# Proteome of the rat C6 glioma cell line (rows 1–192 of 768)

C6 is a rat glioma cell line, originally induced with a nitrosourea carcinogen, that is widely used as an experimental model of glioblastoma growth and invasion. The cells were grown in RPMI-1640 with fetal bovine serum, and their whole-cell proteins were digested and measured by label-free LC-MS/MS.

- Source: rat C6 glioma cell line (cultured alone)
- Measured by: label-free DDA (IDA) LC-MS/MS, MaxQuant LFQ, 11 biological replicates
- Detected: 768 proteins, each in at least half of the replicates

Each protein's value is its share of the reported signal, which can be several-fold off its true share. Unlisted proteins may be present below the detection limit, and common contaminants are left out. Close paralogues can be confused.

- Vim (Vimentin) [4%]
- Gapdh (Glyceraldehyde-3-phosphate dehydrogenase) [3.3%]
- Actg1 (Actin, cytoplasmic 2) [3.2%]
- Ldha (L-lactate dehydrogenase A chain) [2.4%]
- Eno1 (Alpha-enolase) [2.4%]
- Pkm (Pyruvate kinase PKM) [2.3%]
- Tuba1b (Tubulin alpha-1B chain) [2.1%]
- Hist1h2bl (Histone H2B type 1) [2%]
- Pgk1 (Phosphoglycerate kinase 1) [2%]
- Tubb4b (Tubulin beta-4B chain) [1.8%]
- Tpi1 (Triosephosphate isomerase) [1.6%]
- Lgals1 (Galectin-1) [1.6%]
- S100a4 (Protein S100-A4) [1.6%]
- H2aj (Histone H2A.J) [1.5%]
- Anxa2 (Annexin A2) [1.4%]
- H4c2 (Histone H4) [1.3%]
- Ppia (Peptidyl-prolyl cis-trans isomerase A) [1.2%]
- Atp5f1b (ATP synthase F(1) complex catalytic subunit beta, mitochondrial) [1.2%]
- Ywhaz (14-3-3 protein zeta/delta) [1.2%]
- Eef1a1 (Elongation factor 1-alpha 1) [1.1%]
- Plec (Plectin) [1%]
- Aldoa (Fructose-bisphosphate aldolase A) [1%]
- Ahnak (AHNAK nucleoprotein) [0.99%]
- Hspa8 (Heat shock cognate 71 kDa protein) [0.97%]
- Myh9 (Myosin heavy chain 9-like 1) [0.96%]
- Actn4 (Alpha-actinin-4) [0.88%]
- Mif (Macrophage migration inhibitory factor) [0.84%]
- Hsp90b1 (Endoplasmin) [0.8%]
- P4hb (Protein disulfide-isomerase) [0.79%]
- Anxa1 (Annexin A1) [0.74%]
- Pgam1 (Phosphoglycerate mutase 1) [0.73%]
- Hsp90ab1 (Heat shock protein HSP 90-beta) [0.69%]
- Gpi (Glucose-6-phosphate isomerase) [0.67%]
- Eef2 (Elongation factor 2) [0.63%]
- Hspa5 (Endoplasmic reticulum chaperone BiP) [0.63%]
- Gstp1 (Glutathione S-transferase P) [0.62%]
- Atp5f1a (ATP synthase F(1) complex subunit alpha, mitochondrial) [0.6%]
- Pdia3 (Protein disulfide-isomerase A3) [0.59%]
- Lmna (Prelamin-A/C) [0.56%]
- Prdx5 (Peroxiredoxin-5, mitochondrial) [0.53%]
- Ckb (Creatine kinase B-type) [0.52%]
- Hspd1 (60 kDa heat shock protein, mitochondrial) [0.52%]
- Mdh2 (Malate dehydrogenase, mitochondrial) [0.52%]
- Anxa5 (Annexin A5) [0.51%]
- Cfl1 (Cofilin-1) [0.44%]
- Akr1b8 (Aldo-keto reductase family 1, member B8) [0.43%]
- Tubb5 (Tubulin beta-5 chain) [0.41%]
- Glud1 (Glutamate dehydrogenase 1, mitochondrial) [0.39%]
- Cltc (Clathrin heavy chain 1) [0.38%]
- Pfn1 (Profilin-1) [0.37%]
- Prdx1 (Peroxiredoxin-1) [0.32%]
- Vdac1 (Non-selective voltage-gated ion channel VDAC1) [0.31%]
- Pebp1 (Phosphatidylethanolamine-binding protein 1) [0.31%]
- Hspa9 (Stress-70 protein, mitochondrial) [0.3%]
- Actc1 (Actin, alpha cardiac muscle 1) [0.29%, detected in 10 of 11]
- Tagln2 (Transgelin-2) [0.29%]
- Msn (Moesin) [0.28%]
- Hnrnpk (Heterogeneous nuclear ribonucleoprotein K) [0.27%]
- Tkt (Transketolase) [0.27%]
- Aco2 (Aconitate hydratase, mitochondrial) [0.27%]
- Hsp90aa1 (Heat shock protein HSP 90-alpha) [0.27%]
- Vcp (Transitional endoplasmic reticulum ATPase) [0.27%]
- Pdia6 (Protein disulfide-isomerase A6) [0.27%]
- Hist2h3c2 (Histone H3) [0.26%]
- S100b (Protein S100-B) [0.26%]
- Dpysl2 (Dihydropyrimidinase-related protein 2) [0.26%]
- Got2 (Aspartate aminotransferase, mitochondrial) [0.24%]
- Iqgap1 (IQ motif containing GTPase activating protein 1 (Predicted), isoform CRA_b) [0.24%]
- Hnrnpa3 (Heterogeneous nuclear ribonucleoprotein A3) [0.23%]
- Gdi2 (Rab GDP dissociation inhibitor beta) [0.23%]
- Nme2 (Nucleoside diphosphate kinase B) [0.22%]
- Aldoc (Fructose-bisphosphate aldolase C) [0.22%]
- Arhgdia (Rho GDP-dissociation inhibitor 1) [0.22%]
- Uba1 (Ubiquitin-like modifier-activating enzyme 1) [0.21%]
- Ywhae (14-3-3 protein epsilon) [0.21%]
- Eno2 (Gamma-enolase) [0.21%]
- Slc25a4 (ADP/ATP translocase 1) [0.21%]
- Myl6 (Myosin light polypeptide 6) [0.21%]
- Eef1g (Elongation factor 1-gamma) [0.21%]
- Hspe1 (10 kDa heat shock protein, mitochondrial) [0.21%]
- Hnrnpa2b1 (Heterogeneous nuclear ribonucleoproteins A2/B1) [0.2%]
- Txn (Thioredoxin) [0.2%]
- S100a11 (Protein S100-A11) [0.18%]
- Gsn (Gelsolin) [0.18%]
- Npm1 (Nucleophosmin) [0.18%]
- Anxa6 (Annexin A6) [0.18%]
- S100a10 (Protein S100-A10) [0.18%]
- Hadha (Trifunctional enzyme subunit alpha, mitochondrial) [0.17%]
- Hnrnpa1 (Heterogeneous nuclear ribonucleoprotein A1) [0.17%]
- Tln1 (RCG55135, isoform CRA_b) [0.17%]
- Prdx2 (Peroxiredoxin-2) [0.17%]
- Aldh2 (Aldehyde dehydrogenase, mitochondrial) [0.17%]
- Psap (Prosaposin) [0.17%]
- Ipo5 (Importin 5) [0.17%]
- Calm3/Calm2/Calm1 (Calmodulin-3) [0.17%]
- Calr (Calreticulin) [0.17%]
- Ncl (Nucleolin) [0.17%]
- S100a6 (Protein S100-A6) [0.17%]
- Pfkp (ATP-dependent 6-phosphofructokinase, platelet type) [0.16%]
- Dbi (Acyl-CoA-binding protein) [0.16%]
- Canx (Calnexin) [0.16%]
- Hk1 (Hexokinase-1) [0.16%]
- Atp5po (ATP synthase peripheral stalk subunit OSCP, mitochondrial) [0.16%]
- Mthfd1l (Methylenetetrahydrofolate dehydrogenase (NADP+-dependent) 1-like) [0.15%]
- Nap1l1 (Nucleosome assembly protein 1-like 1) [0.15%]
- Ero1a (ERO1-like protein alpha) [0.15%]
- Rplp1 (Large ribosomal subunit protein P1) [0.15%]
- Tuba1a/Tuba3a (Tubulin alpha-1A chain) [0.15%, detected in 10 of 11]
- Nes (Nestin) [0.14%]
- Calu (Calumenin) [0.14%]
- Actr3 (Actin-related protein 3) [0.14%]
- Cct2 (T-complex protein 1 subunit beta) [0.14%]
- Rps5 (Small ribosomal subunit protein uS7) [0.14%]
- Rpsa (Small ribosomal subunit protein uS2) [0.14%]
- Flnb (Filamin B) [0.14%]
- Vdac2 (Non-selective voltage-gated ion channel VDAC2) [0.14%]
- Rps12 (Small ribosomal subunit protein eS12) [0.13%]
- Slc25a3 (Solute carrier family 25 member 3) [0.13%]
- Rhoa (Transforming protein RhoA) [0.13%]
- Hnrnpu (Heterogeneous nuclear ribonucleoprotein U) [0.13%]
- Actn1 (Alpha-actinin-1) [0.13%]
- Rplp2 (Large ribosomal subunit protein P2) [0.13%]
- Rplp0 (Large ribosomal subunit protein uL10) [0.13%]
- Wdr1 (WD repeat-containing protein 1) [0.13%]
- Eif5a (Eukaryotic translation initiation factor 5A-1) [0.13%]
- Cap1 (Adenylyl cyclase-associated protein 1) [0.12%]
- Rps13 (Small ribosomal subunit protein uS15) [0.12%]
- Cd44 (CD44 antigen) [0.12%]
- Tubb2b (Tubulin beta-2B chain) [0.12%]
- Mt-co2 (Cytochrome c oxidase subunit 2) [0.12%]
- Arf1 (ADP-ribosylation factor 1) [0.12%]
- Tpm4 (Tropomyosin alpha-4 chain) [0.12%]
- Cyb5r3 (NADH-cytochrome b5 reductase 3) [0.12%]
- Ywhaq (14-3-3 protein theta) [0.12%]
- Sptan1 (Spectrin alpha chain, non-erythrocytic 1) [0.12%]
- Oat (Ornithine aminotransferase, mitochondrial) [0.12%]
- Anxa4 (Annexin A4) [0.12%]
- Vcl (Vinculin) [0.11%]
- Hnrnph1 (Heterogeneous nuclear ribonucleoprotein H) [0.11%]
- Idh2 (Isocitrate dehydrogenase [NADP], mitochondrial) [0.11%]
- Ptbp1 (Polypyrimidine tract-binding protein 1) [0.11%]
- Mdh1 (Malate dehydrogenase, cytoplasmic) [0.11%]
- Dstn (Destrin) [0.11%]
- Slc25a5 (ADP/ATP translocase 2) [0.11%]
- Cycs (Cytochrome c, somatic) [0.11%]
- Cse1l (Chromosome segregation 1-like) [0.11%, detected in 9 of 11]
- Rps4x (Small ribosomal subunit protein eS4) [0.11%]
- Cand1 (Cullin-associated NEDD8-dissociated protein 1) [0.11%]
- Tpt1 (Translationally-controlled tumor protein) [0.11%, detected in 10 of 11]
- Rps7 (Small ribosomal subunit protein eS7) [0.11%]
- Capg (Macrophage-capping protein) [0.11%]
- Hnrnpd (Heterogeneous nuclear ribonucleoprotein D0) [0.11%]
- Acadl (Long-chain specific acyl-CoA dehydrogenase, mitochondrial) [0.11%]
- Rpl4 (Large ribosomal subunit protein uL4) [0.11%]
- Cavin1 (Caveolae-associated protein 1) [0.11%]
- Kpnb1 (Importin subunit beta-1) [0.1%]
- Dync1h1 (Cytoplasmic dynein 1 heavy chain 1) [0.1%]
- Tpm3 (Tropomyosin alpha-3 chain) [0.1%]
- Rlc-a (Myosin regulatory light chain RLC-A) [0.099%]
- Pnp (Purine nucleoside phosphorylase) [0.099%]
- Anp32a (Acidic leucine-rich nuclear phosphoprotein 32 family member A) [0.098%]
- Atp1b3 (Sodium/potassium-transporting ATPase subunit beta-3) [0.098%]
- Eef1b2 (Elongation factor 1-beta) [0.098%, detected in 10 of 11]
- Me2 (Malic enzyme) [0.098%]
- Rnh1 (Ribonuclease inhibitor) [0.097%]
- Cct3 (T-complex protein 1 subunit gamma) [0.097%, detected in 10 of 11]
- H2az1 (Histone H2A.Z) [0.095%]
- Atic (Bifunctional purine biosynthesis protein ATIC) [0.094%]
- Hmgb1 (High mobility group protein B1) [0.094%]
- Ddx39b (Spliceosome RNA helicase Ddx39b) [0.092%]
- Phb1 (Prohibitin 1) [0.091%]
- Rps3a (Small ribosomal subunit protein eS1) [0.091%]
- Ddx5 (DEAD (Asp-Glu-Ala-Asp) box polypeptide 5) [0.091%]
- Pabpc1 (Polyadenylate-binding protein 1) [0.089%]
- Rack1 (Small ribosomal subunit protein RACK1) [0.089%]
- Sptbn1 (Spectrin beta chain) [0.089%]
- Pfkl (ATP-dependent 6-phosphofructokinase, liver type) [0.088%]
- Cs (Citrate synthase, mitochondrial) [0.088%]
- Cct5 (T-complex protein 1 subunit epsilon) [0.088%]
- Ywhag (14-3-3 protein gamma) [0.088%]
- Hnrnpab (CArG-binding factor A) [0.087%]
- P4ha1 (Prolyl 4-hydroxylase subunit alpha-1) [0.087%]
- Shmt2 (Serine hydroxymethyltransferase) [0.087%]
- Ppp2r1a (Protein phosphatase 2 (Formerly 2A), regulatory subunit A (PR 65), alpha isoform, isoform CRA_a) [0.087%]
- Akr1b1 (Aldo-keto reductase family 1 member B1) [0.085%]
- Ppib (Peptidyl-prolyl cis-trans isomerase B) [0.085%]
- Atp1a1 (Sodium/potassium-transporting ATPase subunit alpha-1) [0.085%]
- Ganab (Alpha glucosidase 2 alpha neutral subunit (Predicted)) [0.084%]
- Ptges3 (Prostaglandin E synthase 3) [0.083%]
- Syncrip (Heterogeneous nuclear ribonucleoprotein Q) [0.082%]
- Hadhb (Trifunctional enzyme subunit beta, mitochondrial) [0.082%]
- G6pdx (Glucose-6-phosphate 1-dehydrogenase) [0.082%]

Glycolytic enzymes are prominent near the top, including GAPDH, lactate dehydrogenase A, alpha-enolase, pyruvate kinase M, phosphoglycerate kinase 1 and triosephosphate isomerase, as is typical of fast-growing tumour lines. Vimentin is the most abundant protein. Brain-type creatine kinase and macrophage migration inhibitory factor also rank high, while GFAP is present only at a low level.